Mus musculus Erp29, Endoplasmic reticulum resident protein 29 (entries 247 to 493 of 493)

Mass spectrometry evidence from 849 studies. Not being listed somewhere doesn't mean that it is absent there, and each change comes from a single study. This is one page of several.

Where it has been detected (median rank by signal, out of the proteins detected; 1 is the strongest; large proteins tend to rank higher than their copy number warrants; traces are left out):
  T-cell blasts; rank 1100 of 4100 (1 study)
  spermatogonia; rank 1400 of 5900 (2 studies, 1300 to 1500)
  cochlea; rank 640 of 1300 (1 study)
  B16-F10 cells; rank 1600 of 7400 (1 study)
  head; rank 1400 of 5800 (1 study)
  lung tumor; rank 1300 of 5000 (2 studies, 800 to 1800)
  podocytes; rank 1300 of 5500 (2 studies, 940 to 1700)
  morula; rank 1000 of 3300 (3 studies, 860 to 1100)
  cecum; rank 1200 of 4200 (1 study)
  aorta; rank 1100 of 3600 (5 studies, 1000 to 2100)
  posterior presomitic mesoderm; rank 1600 of 7400 (1 study)
  gonadal white adipose tissue; rank 600 of 1000 (1 study)
  KPK cells; rank 1100 of 3700 (1 study)
  muscle; rank 1100 of 3500 (2 studies, 1000 to 1200)
  cerebral cortex; rank 1300 of 4800 (14 studies, middle half 1100 to 1800)
  saliva; rank 980 of 2700 (1 study)
  ileum (Mus musculus with Schistosoma mansoni); rank 620 of 1100 (1 study)
  colon enterocytes; rank 740 of 1500 (1 study)
  alveolar type 2 cells; rank 1200 of 3700 (1 study)
  mixed forebrain culture; rank 1100 of 3300 (1 study)
  colon secretory progenitor cells; rank 660 of 1100 (1 study)
  proximal colon; rank 1500 of 5900 (1 study)
  hippocampus; rank 1300 of 4300 (41 studies, middle half 890 to 1500)
  CT26 cells; rank 900 of 2100 (1 study)
  gastric epithelial cells; rank 1300 of 4400 (1 study)
  retina; rank 1200 of 3800 (14 studies, middle half 980 to 1400)
  distal colon; rank 1500 of 6000 (1 study)
  lung adenocarcinoma cells; rank 1500 of 5500 (1 study)
  hippocampal slice culture; rank 840 of 1800 (1 study)
  cecal submucosal edema; rank 920 of 2100 (1 study)
  colon (Mus musculus with Citrobacter rodentium); rank 1400 of 4700 (1 study)
  colon crypt stem cells; rank 810 of 1600 (1 study)
  lung endothelial cells; rank 610 of 900 (1 study)
  embryo head; rank 1800 of 7400 (1 study)
  superior mesenteric artery; rank 1000 of 2400 (1 study)
  corpus callosum; rank 1500 of 5100 (2 studies, 1300 to 1600)
  cortical thymic epithelial cells; rank 1100 of 2900 (1 study)
  heart left ventricle; rank 1200 of 3500 (4 studies, 910 to 1600)
  glomerulus; rank 1500 of 5100 (4 studies, 630 to 2100)
  heart; rank 1300 of 3800 (32 studies, middle half 960 to 1600)
  muscle-tendon junction; rank 1200 of 3400 (1 study)
  kidney cortex; rank 880 of 1700 (2 studies, 720 to 1000)
  AML12 cells; rank 1400 of 4100 (3 studies, 1000 to 1700)
  reprogrammed hepatocytes; rank 1300 of 3800 (1 study)
  ventral tegmental area; rank 1200 of 3200 (1 study)
  Ba/F3 cells; rank 1500 of 4900 (3 studies, 1000 to 1700)
  kidney (Mus musculus with Mouse kidney parvovirus); rank 980 of 2100 (1 study)
  MPC3 cells; rank 1100 of 2500 (1 study)
  brown adipose tissue; rank 1400 of 4500 (10 studies, middle half 1300 to 1600)
  lineage-negative bone marrow cells; rank 1400 of 4000 (1 study)
  colonic mucus; rank 860 of 1500 (1 study)
  medial prefrontal cortex; rank 1100 of 2400 (1 study)
  right atrium; rank 1700 of 5500 (2 studies, 1300 to 2000)
  muscle satellite cells; rank 1200 of 2700 (1 study)
  left atrium; rank 1700 of 5300 (2 studies, 1300 to 2100)
  left ventricle; rank 1600 of 4700 (6 studies, 1000 to 1700)
  skeletal muscle; rank 1400 of 3600 (11 studies, middle half 1100 to 1800)
  intestinal crypts; rank 1500 of 3800 (2 studies, 580 to 2400)
  spleen T cells; rank 1400 of 3300 (1 study)
  mini-oocytes; rank 1900 of 6000 (1 study)
  heart infarct border zone; rank 1300 of 2900 (1 study)
  liver endothelial cells; rank 1600 of 4100 (1 study)
  muscle stem cells; rank 1900 of 5900 (2 studies, 900 to 2900)
  right ventricle; rank 1800 of 4900 (3 studies, 1100 to 1800)
  Pfa1 embryonic fibroblasts; rank 1100 of 1900 (1 study)
  skeletal muscle fibers; rank 1000 of 1700 (2 studies, 930 to 1100)
  quadriceps muscle; rank 1600 of 4200 (2 studies, 1300 to 1900)
  tendon; rank 1500 of 3600 (1 study)
  synovial fluid; rank 1100 of 2000 (1 study)
  Th17 cells; rank 1800 of 4600 (2 studies, 700 to 2800)
  motor cortex; rank 1200 of 2100 (1 study)
  ML-1 cells; rank 2200 of 7000 (1 study)
  mesangial cells; rank 1600 of 3500 (1 study)
  soleus muscle; rank 1800 of 4500 (6 studies, 1300 to 2200)
  glomerular endothelial cells; rank 1700 of 4000 (1 study)
  EpH4 cells; rank 1200 of 1800 (1 study)
  iKras PDAC cells; rank 2000 of 5100 (1 study)
  back skin dermis; rank 1200 of 1900 (1 study)
  RIL-175 cells; rank 1200 of 1900 (1 study)
  tibialis anterior muscle; rank 1500 of 3000 (1 study)
  naive CD8+ T cells; rank 2000 of 4700 (2 studies, 1900 to 2000)
  blood plasma; rank 1500 of 2400 (1 study)
  cerebrospinal fluid; rank 1500 of 2500 (2 studies, 1400 to 1600)
  peripheral nerve; rank 1600 of 2900 (1 study)
  MH22a cells; rank 2400 of 6300 (1 study)
  TtT/GF cells; rank 1400 of 2000 (1 study)
  urine; rank 1400 of 2000 (1 study)
  tail tendon; rank 1500 of 2300 (1 study)
  rectus femoris muscle; rank 1600 of 2700 (1 study)
  gastrocnemius muscle; rank 1800 of 3400 (5 studies, 1300 to 2000)
  activated CD4+ T cells; rank 2200 of 4600 (2 studies, 1800 to 2700)
  naive CD4+ T cells; rank 2200 of 3800 (2 studies, 1800 to 2700)
  mammary xenograft tumor (Homo sapiens with Mus musculus); rank 3600 of 8100 (1 study)

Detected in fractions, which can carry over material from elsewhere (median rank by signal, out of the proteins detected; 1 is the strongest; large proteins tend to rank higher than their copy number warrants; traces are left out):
  bone marrow, membranes; rank 31 of 8500 (1 study)
  bone marrow-derived dendritic cells, phagosomes; rank 54 of 2300 (1 study)
  Engelbreth-Holm-Swarm sarcoma, extracellular matrix; rank 51 of 1600 (1 study)
  small intestinal epithelial cells, membranes; rank 100 of 6400 (1 study)
  splenic dendritic cells, intracellular compartment; rank 86 of 1500 (1 study)
  RAW264.7 cells, extracellular vesicles; rank 89 of 930 (1 study)
  bone marrow-derived macrophages, phagosomes; rank 140 of 2100 (1 study)
  Matrigel, extracellular matrix; rank 66 of 460 (1 study)
  hepatic stellate cells, membranes; rank 240 of 3900 (1 study)
  mesothelial cells, membranes; rank 320 of 6000 (1 study)
  placenta, extracellular vesicles; rank 160 of 1200 (1 study)
  GT1-7 cells, light organelle pellet; rank 330 of 3500 (1 study)
  cortical cultures, culture medium (Mus musculus with Human alphaherpesvirus 1); rank 290 of 2600 (1 study)
  pancreas, peptide fraction (molecular weight cut-off filtrate); rank 130 of 510 (1 study)
  J774 macrophages, light membranes; rank 320 of 3100 (1 study)
  small intestinal epithelial cells, cytosol; rank 430 of 4900 (1 study)
  cortical neuron soma, soma; rank 460 of 5800 (1 study)
  GT1-7 cells, mitochondria; rank 360 of 3400 (1 study)
  fibroblasts, culture medium; rank 280 of 1900 (2 studies, 190 to 370)
  embryonic fibroblasts, membranes; rank 400 of 3700 (1 study)
  primary hepatocytes, culture medium; rank 370 of 2900 (1 study)
  cortical cultures, culture medium; rank 340 of 2500 (1 study)
  brain, extracellular vesicles; rank 420 of 2900 (2 studies, 330 to 520)
  C2C12 cells, cytoplasm; rank 670 of 6900 (1 study)
  cancer-associated fibroblasts, culture medium; rank 480 of 3400 (1 study)
  gonadal white adipocytes, culture medium; rank 690 of 6900 (1 study)
  bone marrow-derived macrophages, culture medium; rank 300 of 1200 (1 study)
  frontal cortex, synaptosomes; rank 470 of 3000 (1 study)
  adipocytes, extracellular vesicles; rank 360 of 1800 (1 study)
  hepatic stellate cells, cytosol; rank 500 of 3100 (1 study)
  inferior colliculus, synaptosome-enriched P2 fraction; rank 630 of 4700 (1 study)
  dental epithelium, nucleus; rank 430 of 2000 (1 study)
  brain microvessels, microvascular fragments; rank 950 of 9100 (1 study)
  liver, mitochondria; rank 480 of 2300 (4 studies, 320 to 660)
  striatum, synaptosomes; rank 900 of 7800 (1 study)
  cortical neuron neurites, neurites; rank 700 of 4500 (1 study)
  lung, extracellular vesicles; rank 550 of 2600 (1 study)
  brain endothelial cells, culture medium; rank 540 of 2000 (1 study)
  brain and spinal cord, myelin; rank 810 of 4400 (1 study)
  hippocampus, synaptosomes; rank 770 of 3900 (6 studies, 470 to 1000)
  brown adipocytes, mitochondria; rank 710 of 3200 (1 study)
  bone marrow, cytoplasm; rank 1100 of 7300 (1 study)
  cortical neurons, membranes; rank 550 of 1900 (1 study)
  hippocampus, P2 membrane fraction; rank 680 of 2900 (1 study)
  induced regulatory T cells, cell surface; rank 640 of 2400 (1 study)
  bone marrow neutrophils, neutrophil extracellular traps (Mus musculus with SFTS virus); rank 860 of 4200 (1 study)
  cerebral cortex, synaptosomes; rank 1100 of 6400 (2 studies, 1000 to 1100)
  pancreas, soluble fraction; rank 860 of 4000 (1 study)
  brown adipose tissue, mitochondria; rank 900 of 4300 (1 study)
  stem cells, chromatin; rank 900 of 4300 (1 study)
  MH-S cells, extracellular vesicles; rank 910 of 4300 (1 study)
  liver, cytoplasm; rank 1100 of 6600 (1 study)
  cerebral cortex, cytosol; rank 1300 of 8200 (1 study)
  brain, membranes; rank 680 of 2300 (2 studies, 330 to 1000)
  primary myoblasts, cytoplasm; rank 900 of 3800 (1 study)
  hippocampus, cytosol; rank 1300 of 7800 (1 study)
  astrocytes, culture medium; rank 860 of 3400 (1 study)
  iKras PDAC cells, OOPS organic phase; rank 800 of 2800 (1 study)
  embryonic stem cells, nucleus; rank 990 of 4200 (1 study)
  brain, nucleus; rank 850 of 3100 (1 study)
  retina, membranes; rank 1000 of 4200 (1 study)
  cerebellum, synaptic membranes; rank 880 of 3000 (1 study)
  bone marrow neutrophils, neutrophil extracellular traps; rank 1300 of 4600 (1 study)
  cerebral cortex, synaptoneurosomes; rank 2200 of 8600 (1 study)
  kidney, nuclear extract; rank 2100 of 7200 (1 study)

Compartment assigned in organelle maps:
  endoplasmic reticulum; cortical neurons, primary neurons, kidney, liver, tibialis anterior muscle
  endoplasmic reticulum and golgi apparatus; E14TG2a cells

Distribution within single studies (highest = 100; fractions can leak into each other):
  lung 100, spleen 88, kidney 60, thymus 29
  late 2-cell embryo 100, late 1-cell embryo 91, 4-cell embryo 85, MII oocytes 84, down to blastocyst 34
  cultured microglia 100, BV-2 cells 79, microglia 44
  liver 100, gonadal adipose tissue 95, bone marrow 88, spleen 85, down to lung 21
  dorsal root ganglion 100, sciatic nerve 47, dorsal spinal cord 45, paw skin 40
  fractions of 4T1 cells: motile vesicles 100, blebbisomes 20, 2800 g pellet 12, large extracellular vesicles 6, down to small extracellular vesicles 1

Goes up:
  high-fat diet vs normal chow diet [aorta arch of adult male Ldlr-/- mice]: 1.9× (n=5)
  high-fat diet vs regular chow diet, 3 months [aorta of Ldlr-deficient mice]: 2.9× (n=4)
  high-fat diet vs regular chow diet, 6 months [aorta of Ldlr-deficient mice]: 3.1× (n=4)
  CD3/CD28 activation for 24 h vs non-stimulated, empty vector [primary CD4+ T cells from mice transduced with an empty vector]: 1.7× (n=4)
  CD3/CD28 activation for 48 h vs non-stimulated, empty vector [primary CD4+ T cells from mice transduced with an empty vector]: 1.6× (n=4)
  neonatal vs normal-hearing adult [cochleae of male BALB/c mice vs cochleae of adult male BALB/c mice]: 2.5× (n=3)
  lysolecithin lesion at 7 dpi vs no injection [corpus callosum of mice]: 1.8× (n=4)
  lysolecithin lesion at 14 dpi vs no injection [corpus callosum of mice]: 1.7× (n=5)
  Dmxl1 and Dmxl2 double knockout vs control sgRNA [conditioned Opti-MEM medium (secretome) of doxycycline-induced Cas9 mouse embryonic fibroblasts]: 2.9× (n=5)
  Ssbp1 knockout vs control [ultrapure mitochondria isolated from hearts of 17-week-old mice]: 1.4× (n=5)
  heterozygous Chchd10 mutant knock-in vs wild type [heart tissue of mice]: 1.5× (n=4)
  cardiac-specific Cox10 knockout vs wild type [heart of young mice]: 1.6× (n=5)
  AAV wild-type Rbm20 vs PBS, in wild-type mice [hearts of mice]: 1.4× (n=4)
  Rbm20-R636Q homozygous (DCM) vs wild type, both given PBS [hearts of mice]: 1.5× (n=4)
  Rbm20 P635L knock-in vs wild type [NP-40 soluble fraction of left ventricles of 14-17 week old mice]: 1.3× (n=6)
  DEN-induced tumor vs saline-treated liver [mitochondria isolated from liver of adult C3H/HeJ mice]: 2.9× (n=8)
  DEN-induced tumor vs nontumor tissue of DEN-treated mice [mitochondria isolated from liver of adult C3H/HeJ mice]: 2.3× (n=9)
  SEKI melanoma xenograft cachexia vs tumour-free controls, females [liver of BALB/c nude mice]: 1.4× (n=2)
  MYC-driven hepatocellular carcinoma (MYC on) vs normal liver (MYC off) [liver of LAP-tTA/tetO-MYC mice]: 2.5× (n=9)
  hepatocyte Tsc1 knockout with RagA GTP vs wild type [livers of adult female mice after 24 h fasting]: 1.4× (n=4)
  hepatocyte-specific Atg7 knockout vs control [cytoplasmic fraction of livers from 3-month-old C57BL/6 mice]: 3.1×
  hepatocyte Atg7 knockout with p62 S351A vs control [cytoplasmic fraction of livers from 3-month-old C57BL/6 mice]: 2.3×
  hepatocyte Atg7 knockout with p62 T352A vs control [cytoplasmic fraction of livers from 3-month-old C57BL/6 mice]: 2.2×
  Nedd4-2 conditional knockout vs control, both on vehicle food [lungs of adult mice with doxycycline-inducible Nedd4-2 deletion in lung epithelial cells and littermate controls]: 1.6× (n=8)
  bleomycin vs saline, in Vcan heterozygous mice [lung tissue of mice]: 1.5× (n=3)
  IgE and IL-4 vs untreated [cultured primary mouse mast cells]: 1.5× (n=4)
  IL-4 and IL-33 vs untreated [cultured primary mouse mast cells]: 1.7× (n=4)
  IgE, IL-4 and IL-33 vs untreated [cultured primary mouse mast cells]: 1.9× (n=4)
  24 h activation with anti-CD3/CD28 vs resting, young mice [naive CD4+ T cells purified from spleens of mice]: 1.7× (n=3)
  beta-cell Atg7 knockout vs littermate control [islets of Langerhans from young adult mice]: 2.2× (n=3)
  ERK inhibitor (24 h) vs DMSO [primary myoblasts isolated from mouse gastrocnemius muscle and expanded in culture]: 1.5× (n=3)
  Pkp2 conditional knockout vs control [right ventricle of mice]: 1.8× (n=5)
  activated (CD11a-positive) vs control (CD11a-negative) CD4+ T cells, in wild-type mice [flow-sorted splenic CD4+ T cells from Plasmodium chabaudi-infected mice at day 6 of infection]: 2.2× (n=3)
  activated (CD11a-positive) vs control (CD11a-negative) CD4+ T cells, in P2rx7 knockout mice [flow-sorted splenic CD4+ T cells from Plasmodium chabaudi-infected mice at day 6 of infection]: 2.5× (n=3)
  smooth muscle-specific LRP1 knockout vs wild type [superior mesenteric artery of 14-week-old mice]: 2.6× (n=4)
  female vs male, in aged mice [tear fluid of C57BL/6 mice]: 2.2× (n=9)

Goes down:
  8-cell embryo vs 4-cell embryo [mouse oocytes and preimplantation embryos]: 1.8× (n=3)
  trametinib plus nintedanib (3 days) vs untreated [secreted proteins in concentrated culture supernatant of mouse 9091 pancreatic cancer cells]: 2.5× (n=3)
  trametinib plus nintedanib (7 days) vs untreated [secreted proteins in concentrated culture supernatant of mouse 9091 pancreatic cancer cells]: 1.6× (n=3)
  LPS + IL-4 stimulation vs naive [primary B cells from mouse lymph nodes, activated in culture]: 1.8× (n=3)
  activated vs naive [primary B cells from mouse lymph nodes]: 1.6× (n=3)
  LPS and IL-4 (24 h) vs naive [CD19+ B cells sorted from lymph nodes of adult C57BL/6 mice]: 1.9× (n=3)
  TLR9 ligand added vs none, in wild-type B cells stimulated with anti-IgM and anti-CD40 [splenic CD23+ B cells from mice, purified and stimulated in vitro]: 1.4× (n=4)
  TLR9 ligand added vs none, in Rock1 knockout B cells stimulated with anti-IgM and anti-CD40 [splenic CD23+ B cells from mice, purified and stimulated in vitro]: 1.4× (n=4)
  anti-CD40 + IL-4 (40 h) vs naive [B cells purified from lymph nodes of adult C57BL/6 mice]: 1.9× (n=3)
  anti-IgM + anti-CD40 (40 h) vs naive [B cells purified from lymph nodes of adult C57BL/6 mice]: 1.7× (n=3)
  anti-IgM + anti-CD40 + IL-4 (40 h) vs naive [B cells purified from lymph nodes of adult C57BL/6 mice]: 1.9× (n=3)
  anti-IgM + IL-4 (40 h) vs naive [B cells purified from lymph nodes of adult C57BL/6 mice]: 1.8× (n=3)
  blastocyst vs full-grown oocyte [blastocysts from C57BL/6J female x PWK/PhJ male mice, cultured in vitro from 8-cell embryos vs full-grown oocytes of C57BL/6J female mice]: 1.9× (n=2)
  Lamp2a knockout vs wild type [cortex and hippocampus of mouse brain]: 1.6× (n=3)
  ZNG1 mutant vs wild type, both with Beng50 [cultured mouse cells with mutant ZNG1 vs cultured mouse cells with wild-type ZNG1]: 1.6× (n=4)
  postnatal day 30 vs postnatal day 1, wild type [whole lenses of postnatal day 30 C57BL/6J mice vs whole lenses of postnatal day 1 C57BL/6J mice]: 1.6× (n=3)
  4 weeks vs 1 week of age [liver of C57BL/6J mice]: 1.8× (n=10)
  32 °C vs 37 °C, both in 350 mOsm/l medium [quiescent primary lung fibroblasts from mice, grown to confluence in culture]: 1.4× (n=2)
  4F mini-oocytes (day 21) vs in vivo fully grown oocytes [oocyte-like cells (mini-oocytes) induced in culture from mouse embryonic stem cells vs fully grown oocytes collected from ovaries of mice]: 4.1× (n=3)
  8F mini-oocytes (day 21) vs in vivo fully grown oocytes [oocyte-like cells (mini-oocytes) induced in culture from mouse embryonic stem cells vs fully grown oocytes collected from ovaries of mice]: 3.2× (n=3)
  monocytic MDSC vs TAM [purified monocytic myeloid-derived suppressor cells differentiated ex vivo from bone marrow of C57BL/6 mice vs ex vivo differentiated bone marrow-derived myeloid cells of C57BL/6 mice cultured in B16F0-MCSF conditioned medium]: 2.5× (n=3)
  DMXAA (4 h) vs DMSO [serum-free conditioned medium of mouse RAW264.7 macrophage cells]: 2.3× (n=3)
  Mycobacterium abscessus infection vs uninfected [microvesicles isolated from culture medium of mouse RAW 264.7 macrophages]: 1.8× (n=3)
  14-week-old vs 4-week-old females [sciatic nerve of C57BL/6J mice]: 1.5× (n=3)
  cold (5 °C) vs thermoneutral (30 °C), 3 weeks [subcutaneous white adipose tissue of male C57BL/6J mice]: 1.5× (n=5)

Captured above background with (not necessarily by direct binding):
  biotin added vs no biotin, after yeast cell uptake [streptavidin pull-downs from mouse MuTuDC dendritic cells expressing TurboID-IRAP]: quantified only in with biotin (n=4)

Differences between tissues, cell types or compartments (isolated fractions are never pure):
  MoVes vs small EVs [extracellular vesicles from mouse 4T1 breast cancer cells]: 220× higher (n=3)
  MoVes vs large EVs [extracellular vesicles from mouse 4T1 breast cancer cells]: 14× higher (n=3)
  MDVs vs parental mitochondria, PINK1 wild-type [Mus musculus brain]: 3.2× higher (n=3)
  pericentric heterochromatin vs whole nuclei, brain [Mus musculus brain]: quantified only in brain nuclei (n=3)
  isolated brain endothelial cells vs full brain tissue [Mus musculus]: 2.2× higher (n=4)
  cerebellum vs hippocampus, males [Mus musculus synaptic membranes]: 2.2× higher (n=4)
  GFP-positive interneurons vs GFP-negative cells, both from sham mice [Mus musculus]: 2.4× lower (n=6)
  cTECs vs mTECs [Mus musculus]: 1.4× lower (n=3)
  dorsal spinal cord vs dorsal root ganglia [Mus musculus]: 2.2× lower (n=6)
  kidney vs liver, ZT4 [Mus musculus nuclear extract]: 2.3× higher (n=3)
  kidney vs liver, ZT7 [Mus musculus nuclear extract]: 2.7× higher (n=3)
  left atrium vs left ventricle [heart tissue of mice]: 1.5× lower (n=3)
  pericentric heterochromatin vs whole nuclei, liver [Mus musculus liver]: quantified only in liver nuclei (n=3)
  lung vs liver, ZT7 [Mus musculus nuclear extract]: 4.2× higher (n=3)
  sorted mast cells vs total peritoneal exudate cells [Mus musculus]: 1.6× lower (n=6)
  epithelial cell-enriched fraction vs whole jejunum tissue [Mus musculus]: 1.6× higher (n=9)
  TIS vs parental cell lysate [Mus musculus T-cell blasts]: 2.2× lower (n=3)
  exosomes vs parental cell lysate [Mus musculus T-cell blasts]: 2.9× lower (n=3)
  thymus vs spleen [Mus musculus]: 3.4× lower (n=3)